ftsK – DNA translocase FtsK in Escherichia coli [P46889]

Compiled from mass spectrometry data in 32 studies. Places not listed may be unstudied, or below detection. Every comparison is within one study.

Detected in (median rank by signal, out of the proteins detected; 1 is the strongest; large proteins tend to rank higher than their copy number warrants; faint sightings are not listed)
- biofilm (Proteus mirabilis with Escherichia coli) | #520 of 5300 (1 study)
- biofilm (Proteus mirabilis with Escherichia coli with Enterococcus faecalis) | #580 of 5700 (1 study)
- cultured cells | #940 of 2100 (24 studies, middle half 740 to 1200)
- cultured cells (Escherichia coli with Escherichia virus T7) | #1100 of 2700 (1 study)
- biofilm | #1600 of 2400 (1 study)
- cultured cells (Escherichia coli with Escherichia phage hildybeyeler) | #1600 of 2400 (1 study)

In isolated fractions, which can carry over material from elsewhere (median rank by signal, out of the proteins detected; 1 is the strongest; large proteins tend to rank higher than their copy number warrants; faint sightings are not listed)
- cultured cells, OOPS interphase | #23 of 470 (1 study)
- cultured cells, membrane vesicles, gradient fraction 10 | #140 of 1100 (1 study)
- cultured cells, membrane vesicles, gradient fraction 11 | #190 of 1900 (1 study)
- cultured cells, membrane vesicles | #180 of 1500 (1 study)
- cultured cells, membrane vesicles, gradient fraction 8 | #210 of 2000 (1 study)
- cultured cells, membrane vesicles, gradient fraction 6 | #220 of 2000 (1 study)
- cultured cells, membrane vesicles, gradient fraction 7 | #220 of 2000 (1 study)
- cultured cells, membrane vesicles, gradient fraction 5 | #240 of 2000 (1 study)
- cultured cells, membranes | #260 of 2000 (1 study)
- cultured cells, membrane vesicles, gradient fraction 4 | #260 of 2000 (1 study)
- cultured cells, 50S ribosomal subunits | #160 of 560 (1 study)
- cultured cells, membrane vesicles, gradient fraction 3 | #280 of 1600 (1 study)

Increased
- biofilms of Escherichia coli strain Ec775 | TMN vs water control | 1.7× (n=4)
- OOPS interphase (protein-RNA adducts) from UV-cross-linked Escherichia coli K-12 DH5α cells grown in M9LB medium | early stationary phase vs exponential phase | 2× (n=3)
- OOPS interphase (protein-RNA adducts) from UV-cross-linked Escherichia coli cells | RNase digestion vs no RNase | 4.1× (n=4)
- Escherichia coli K-12 MG1655 cells grown in Gutnick minimal medium and nitrogen-starved for 24 h | sdsR deletion vs wild type | 1.5× (n=3)
- Escherichia coli K-12 MG1655 cells grown in Gutnick minimal medium and nitrogen-starved for 24 h | hfq deletion vs wild type | 1.7× (n=3)

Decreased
- Escherichia coli K-12 cells | editing-deficient IleRS vs wild-type IleRS, both with clpB deletion and norvaline added | 1.8× (n=4)
- Escherichia coli K-12 cells | norvaline added vs no addition, editing-deficient IleRS with clpB deletion | 1.8× (n=4)
- Escherichia coli K-12 cells | norvaline added vs no addition, editing-deficient IleRS | 1.7× (n=4)
- Escherichia coli clinical strain MS14384 cells | human serum vs RPMI medium, 2 h | 2× (n=6)
- Escherichia coli K-12 cultures grown in LB | carbon starvation (4 h in M9 salts without carbon) vs exponential growth in LB | 2.5× (n=2)
- Escherichia coli K-12 DH5α cells grown in M9LB medium | early stationary phase vs exponential phase | 1.4× (n=3)
- Escherichia coli clinical isolate FI10 cultures in LB medium | recA deletion vs wild type, both treated with ciprofloxacin | 2.1× (n=6)
- Escherichia coli clinical isolate FI14 cultures in LB medium | recA deletion vs wild type, both treated with ciprofloxacin | 2.2× (n=6)
- Escherichia coli BLR(DE3) cells grown in Luria Bertani broth | stationary phase (22 h) vs exponential phase (3 h) | 3× (n=5)
- soluble fraction of E. coli delta metC cells grown in minimal medium to stationary phase | Resc4 expression vs natural metC expression | 2× (n=3)